**SOUL heme-binding family protein (At1g78460), Arabidopsis thaliana [AT1G78460]**

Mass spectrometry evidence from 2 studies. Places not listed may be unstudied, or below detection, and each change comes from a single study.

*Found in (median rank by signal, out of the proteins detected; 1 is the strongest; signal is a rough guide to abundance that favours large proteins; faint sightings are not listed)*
leaf epidermis: no. 1600 of 3700 (1 study)
leaf epidermis (Arabidopsis thaliana with Fusarium graminearum): no. 2100 of 3600 (1 study)

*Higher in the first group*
cold acclimation vs non-acclimated [apoplastic cell wall-associated proteins extracted with CaCl2 from rosettes of Arabidopsis thaliana accession Col-0]: 3.9× (n=4)